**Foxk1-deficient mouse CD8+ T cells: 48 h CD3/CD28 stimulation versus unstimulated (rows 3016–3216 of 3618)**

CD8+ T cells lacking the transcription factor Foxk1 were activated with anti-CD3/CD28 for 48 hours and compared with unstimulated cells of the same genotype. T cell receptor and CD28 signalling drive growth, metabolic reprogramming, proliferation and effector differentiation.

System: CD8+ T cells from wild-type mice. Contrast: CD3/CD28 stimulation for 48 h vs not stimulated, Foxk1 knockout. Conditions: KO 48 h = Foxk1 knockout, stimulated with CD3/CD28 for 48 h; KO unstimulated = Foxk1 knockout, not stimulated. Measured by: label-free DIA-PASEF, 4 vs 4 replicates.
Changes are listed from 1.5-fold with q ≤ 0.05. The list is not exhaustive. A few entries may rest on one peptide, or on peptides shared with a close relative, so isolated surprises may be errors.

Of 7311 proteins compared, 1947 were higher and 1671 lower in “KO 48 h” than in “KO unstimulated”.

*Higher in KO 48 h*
Ccp110 [Q7TSH4]: 1.7×, 4/4 agree; Fubp3 [A2AJ72]: 1.7×, 4/4 agree; Rps12 [P63323]: 1.7×, 4/4 agree; Mtf1 [Q07243]: 1.7×, 4/4 agree; Atp6ap2 [Q9CYN9]: 1.7×, 4/4 agree; Xiap [Q60989]: 1.7×, 4/4 agree; Stap1 [Q9JM90]: 1.7×, 4/4 agree; Cul1 [Q9WTX6]: 1.7×, 4/4 agree; Usp4 [P35123]: 1.7×, 4/4 agree; Lonp2 [Q9DBN5]: 1.7×, 4/4 agree; Pus7 [Q91VU7]: 1.7×, 4/4 agree; Ppp2r1b [Q7TNP2]: 1.7×, 4/4 agree; Rnaseh2a [Q9CWY8]: 1.7×, 4/4 agree; Cmss1 [Q9CZT6]: 1.7×, 4/4 agree; Rps9 [Q6ZWN5]: 1.7×, 4/4 agree; Ift80 [Q8K057]: 1.7×, 4/4 agree.
Hspa13 [Q8BM72]: 1.7×, 4/4 agree; Pfkp [Q9WUA3]: 1.7×, 4/4 agree; Skil [Q60665]: 1.7×, 4/4 agree; Polr3d [Q91WD1]: 1.7×, 4/4 agree; Trim32 [Q8CH72]: 1.7×, 4/4 agree; Cct2 [P80314]: 1.7×, 4/4 agree; Isyna1 [Q9JHU9]: 1.7×, 4/4 agree; Ctu2 [Q3U308]: 1.7×, 4/4 agree; Psmc4 [P54775]: 1.7×, 4/4 agree; Anxa4 [P97429]: 1.7×, 4/4 agree; Abce1 [P61222]: 1.7×, 4/4 agree; Ipo8 [Q7TMY7]: 1.7×, 4/4 agree; Itpkc [Q7TS72]: 1.7×, 4/4 agree; Rbfa [Q6P3B9]: 1.7×, 4/4 agree; LRWD1 [Q8BUI3]: 1.7×, 4/4 agree; Prmt5 [A0A0R4J049]: 1.7×, 4/4 agree.
Nbn [Q9R207]: 1.7×, 4/4 agree; Dnajb5 [O89114]: 1.7×, 4/4 agree; Slc35a3 [Q8R1T4]: 1.7×, 4/4 agree; E2f4 [Q8R0K9]: 1.7×, 4/4 agree; Lrpap1 [P55302]: 1.7×, 4/4 agree; Cenpq [Q9CPQ5]: 1.7×, 4/4 agree; Haus3 [Q8QZX2]: 1.7×, 4/4 agree; Capn7 [Q9R1S8]: 1.7×, 4/4 agree; Tra2a [Q6PFR5]: 1.7×, 4/4 agree; Zcchc4 [Q8BKW4]: 1.7×, 4/4 agree; Ulk1 [O70405]: 1.7×, 4/4 agree; Heatr6 [Q6P1G0]: 1.7×, 4/4 agree; Kpna1 [Q60960]: 1.7×, 4/4 agree; Antkmt [Q501J2]: 1.7×, 4/4 agree; Rnf25 [Q9QZR0]: 1.7×, 4/4 agree; Ppp1r2 [Q9DCL8]: 1.7×, 4/4 agree.
Rps21 [Q9CQR2]: 1.7×, 4/4 agree; Edf1 [Q9JMG1]: 1.7×, 4/4 agree; Fam118b [Q8C569]: 1.7×, 4/4 agree; A630001G21Rik [Q3UTB2]: 1.7×, 4/4 agree; Snapc2 [Q91XA5]: 1.7×, 4/4 agree; Tfap4 [Q9JIZ5]: 1.7×, 4/4 agree; Maea [Q4VC33]: 1.7×, 4/4 agree; Mrps26 [Q80ZS3]: 1.7×, 4/4 agree; Mrpl34 [Q99N91]: 1.7×, 4/4 agree; Tbl2 [Q9R099]: 1.7×, 4/4 agree; Lrpprc [Q6PB66]: 1.7×, 4/4 agree; Fntb [D3YWJ4]: 1.7×, 4/4 agree; Mrps5 [Q99N87]: 1.7×, 4/4 agree; Top3a [O70157]: 1.7×, 4/4 agree; Gnb4 [P29387]: 1.7×, 4/4 agree; Rps19 [Q9CZX8]: 1.7×, 4/4 agree.
Scpep1 [Q920A5]: 1.7×, 4/4 agree; Galnt6 [Q8C7U7]: 1.7×, 4/4 agree; Cdk9 [Q99J95]: 1.7×, 4/4 agree; Gatc [Q8CBY0]: 1.7×, 3/3 agree; Nmt1 [O70310]: 1.7×, 4/4 agree; Ube3d [Q8BX13]: 1.7×, 3/3 agree; Qars1 [Q8BML9]: 1.7×, 4/4 agree; Utp15 [Q8C7V3]: 1.7×, 4/4 agree; Bicd2 [Q921C5]: 1.7×, 4/4 agree; Bpnt2 [Q80V26]: 1.7×, 4/4 agree; Hspa14 [Q99M31]: 1.7×, 4/4 agree; Slc25a32 [Q8BMG8]: 1.7×, 4/4 agree; Rrp12 [Q6P5B0]: 1.7×, 4/4 agree; Kpna4 [O35343]: 1.7×, 4/4 agree; Cacul1 [Q8R0X2]: 1.7×, 4/4 agree; Parl [Q5XJY4]: 1.7×, 4/4 agree.
Rps11 [P62281]: 1.7×, 4/4 agree; Pyroxd1 [Q3TMV7]: 1.7×, 4/4 agree; Psmc5 [P62196]: 1.7×, 4/4 agree; Sacs [Q9JLC8]: 1.7×, 4/4 agree; Mapkapk3 [Q3UMW7]: 1.7×, 4/4 agree; Haus7 [Q8BKT8]: 1.7×, 4/4 agree; Las1l [A2BE28]: 1.7×, 4/4 agree; Prepl [Q8C167]: 1.7×, 4/4 agree; Dgcr8 [Q9EQM6]: 1.6×, 4/4 agree; Zc3h7b [F8VPP8]: 1.6×, 4/4 agree; Fbxw11 [Q5SRY7]: 1.6×, 4/4 agree; Mkrn2 [Q9ERV1]: 1.6×, 4/4 agree; Hycc1 [Q6P9N1]: 1.6×, 4/4 agree; Abitram [Q80ZQ9]: 1.6×, 4/4 agree; Uri1 [Q3TLD5]: 1.6×, 4/4 agree; Ngrn [Q99KS2]: 1.6×, 4/4 agree.
Wdr43 [Q6ZQL4]: 1.6×, 4/4 agree; Nudcd1 [Q6PIP5]: 1.6×, 4/4 agree; Nol9 [Q3TZX8]: 1.6×, 4/4 agree; Dhx29 [Q6PGC1]: 1.6×, 4/4 agree; Brix1 [Q9DCA5]: 1.6×, 4/4 agree.

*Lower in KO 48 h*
Rock1 [P70335]: 1.7×, 4/4 agree; Gstt2 [Q61133]: 1.7×, 4/4 agree; Ckb [Q04447]: 1.7×, 4/4 agree; Actr3 [Q99JY9]: 1.7×, 4/4 agree; Mlec [Q6ZQI3]: 1.7×, 4/4 agree; Vps72 [Q62481]: 1.7×, 4/4 agree; Gclc [P97494]: 1.7×, 4/4 agree; Kcnab2 [P62482]: 1.7×, 4/4 agree; Tmem201 [A2A8U2]: 1.7×, 4/4 agree; C2cd5 [Q7TPS5]: 1.6×, 4/4 agree; Psmd5 [Q8BJY1]: 1.6×, 4/4 agree; Preb [Q9WUQ2]: 1.6×, 4/4 agree; Akna [Q80VW7]: 1.6×, 4/4 agree; Arhgap1 [Q5FWK3]: 1.6×, 4/4 agree; Ewsr1 [Q61545]: 1.6×, 4/4 agree.
Ndufa8 [Q9DCJ5]: 1.6×, 4/4 agree; Phf23 [Q8BSN5]: 1.6×, 4/4 agree; Apool [Q78IK4]: 1.6×, 4/4 agree; QNG1 [G3X8U3]: 1.6×, 4/4 agree; Men1 [O88559]: 1.6×, 4/4 agree; Cmc2 [Q8K199]: 1.6×, 4/4 agree; Rab32 [Q9CZE3]: 1.6×, 4/4 agree; Mtm1 [Q9Z2C5]: 1.6×, 4/4 agree; Ndufv1 [Q91YT0]: 1.6×, 4/4 agree; Rela [Q04207]: 1.6×, 4/4 agree; Sumo2 [P61957]: 1.6×, 4/4 agree; Wasf2 [Q8BH43]: 1.6×, 4/4 agree; Uba5 [Q8VE47]: 1.6×, 4/4 agree; Ubxn6 [Q99PL6]: 1.6×, 4/4 agree; Lrrc8a [Q80WG5]: 1.6×, 4/4 agree.
Ndufs7 [Q9DC70]: 1.6×, 4/4 agree; Rybp [Q8CCI5]: 1.6×, 4/4 agree; Ctcf [Q61164]: 1.6×, 4/4 agree; Zbtb14 [Q08376]: 1.6×, 4/4 agree; Phf20l1 [Q8CCJ9]: 1.6×, 4/4 agree; Hsdl2 [Q2TPA8]: 1.6×, 4/4 agree; Kctd18 [E0CZ26]: 1.6×, 2/2 agree; Ubl3 [Q9Z2M6]: 1.6×, 4/4 agree; Arhgap18 [Q8K0Q5]: 1.6×, 4/4 agree; Impa1 [Q924B0]: 1.6×, 4/4 agree; Snx2 [Q9CWK8]: 1.6×, 4/4 agree; Plpbp [Q9Z2Y8]: 1.6×, 4/4 agree; Rap2b [P61226]: 1.6×, 4/4 agree; Hdac8 [Q8VH37]: 1.6×, 4/4 agree; Sin3a [Q60520]: 1.6×, 4/4 agree.
Snx20 [A0A0R4J0D0]: 1.6×, 4/4 agree; Zcrb1 [Q9CZ96]: 1.6×, 4/4 agree; Dennd1a [Q8K382]: 1.6×, 4/4 agree; Hadh [Q61425]: 1.6×, 4/4 agree; Sipa1 [E9Q0Y4]: 1.6×, 4/4 agree; Pak2 [Q8CIN4]: 1.6×, 4/4 agree; Atp11b [Q6DFW5]: 1.6×, 4/4 agree; Spcs1 [A0A2I3BRW0]: 1.6×, 4/4 agree; Cst3 [P21460]: 1.6×, 4/4 agree; Lsm7 [Q9CQQ8]: 1.6×, 4/4 agree; Myo1g [Q5SUA5]: 1.6×, 4/4 agree; Bet1 [O35623]: 1.6×, 4/4 agree; Wdr83 [Q9DAJ4]: 1.6×, 4/4 agree; Tmem160 [Q9D938]: 1.6×, 4/4 agree; B4galnt1 [Q09200]: 1.6×, 4/4 agree.
Washc2 [Q6PGL7]: 1.6×, 4/4 agree; Cnot7 [Q60809]: 1.6×, 4/4 agree; Mtr [A6H5Y3]: 1.6×, 4/4 agree; Ptdss1 [Q99LH2]: 1.6×, 4/4 agree; Tada2b [D3Z4Z0]: 1.6×, 4/4 agree; Hectd3 [Q3U487]: 1.6×, 4/4 agree; Cpt2 [P52825]: 1.6×, 4/4 agree; Psme1 [P97371]: 1.6×, 4/4 agree; Cbx6 [Q9DBY5]: 1.6×, 4/4 agree; Ncbp3 [Q8BZR9]: 1.6×, 4/4 agree; Cep350 [E9Q309]: 1.6×, 4/4 agree; Sbf1 [Q6ZPE2]: 1.6×, 4/4 agree; Uso1 [Q9Z1Z0]: 1.6×, 4/4 agree; Trappc6b [Q9D289]: 1.6×, 4/4 agree; Inpp5b [Q8K337]: 1.6×, 4/4 agree.
Selenof [Q9ERR7]: 1.6×, 4/4 agree; Mtrfr [Q80VP5]: 1.6×, 4/4 agree; Uros [P51163]: 1.6×, 4/4 agree; Tspan14 [Q8QZY6]: 1.6×, 4/4 agree; Me2 [Q99KE1]: 1.6×, 4/4 agree; Bsdc1 [Q80Y55]: 1.6×, 4/4 agree; Pef1 [Q8BFY6]: 1.6×, 4/4 agree; Atp1b1 [P14094]: 1.6×, 4/4 agree; Prex1 [Q69ZK0]: 1.6×, 4/4 agree; Vps13c [Q8BX70]: 1.6×, 4/4 agree; Rbms1 [E9PZ21]: 1.6×, 4/4 agree; Pknox1 [O70477]: 1.6×, 4/4 agree; Fam32a [Q9CR80]: 1.6×, 4/4 agree; Adk [P55264]: 1.6×, 4/4 agree; Tmem260 [Q8BMD6]: 1.6×, 4/4 agree.
Tomm40l [Q9CZR3]: 1.6×, 4/4 agree; Aspscr1 [Q8VBT9]: 1.6×, 4/4 agree; Rusf1 [A0A0R4J0B5]: 1.6×, 4/4 agree; Parp10 [Q8CIE4]: 1.6×, 4/4 agree; Sptbn2 [A0A5F8MPM8]: 1.6×, 4/4 agree; H2ac20/Hist2h2aa1 [Q64523]: 1.6×, 4/4 agree; Gpx4 [O70325]: 1.6×, 4/4 agree; Tap2 [P36371]: 1.6×, 4/4 agree; Actr2 [P61161]: 1.6×, 4/4 agree; Arid1b [E9Q4N7]: 1.6×, 4/4 agree.